## Arabidopsis thaliana CYP72A15 (Cytochrome P450 72A15)

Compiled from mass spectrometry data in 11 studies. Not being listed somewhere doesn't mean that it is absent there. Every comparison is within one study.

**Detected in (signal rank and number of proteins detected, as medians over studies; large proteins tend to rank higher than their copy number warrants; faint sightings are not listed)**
root [#3000 of 6200 (2 studies, 2600 to 3300)]
seedling [#3100 of 5300 (2 studies, 1700 to 4600)]
seed [#4900 of 7800 (1 study)]
whole plant [#7100 of 10000 (1 study)]

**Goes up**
light-grown vs dark-grown — Arabidopsis thaliana cell suspension cultures — quantified only in light (n=4)
nitrogen starvation vs control with nitrogen — Arabidopsis thaliana Col-0 plants — quantified only in nitrogen starvation (n=4)

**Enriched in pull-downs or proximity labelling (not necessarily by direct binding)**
PNET1-TurboID pull-down vs wild type — streptavidin pull-downs of biotinylated proteins from 4-day-old Arabidopsis thaliana seedlings — quantified only in PNET1-TurboID (n=2)
AHA-labelled click enrichment vs no-AHA control — click-enriched newly synthesized proteins from Arabidopsis thaliana seedlings — quantified only in AHA unstressed (n=4)

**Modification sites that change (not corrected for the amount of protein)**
K219 ubiquitination (K-ε-GG) (Q9LUC5): dexamethasone (10 µM, 6 h, VND7 induction) vs mock, in VND7-VP16-GR line — 10-day-old Arabidopsis thaliana seedlings — 2.5-fold higher (n=4)
K437 ubiquitination (K-ε-GG) (Q9LUC5): dexamethasone (10 µM, 6 h, VND7 induction) vs mock, in VND7-VP16-GR line — 10-day-old Arabidopsis thaliana seedlings — 3.2-fold higher (n=4)
K72 ubiquitination (K-ε-GG) (Q9LUC5): dexamethasone (10 µM, 6 h, VND7 induction) vs mock, in VND7-VP16-GR line — 10-day-old Arabidopsis thaliana seedlings — 3.6-fold higher (n=4)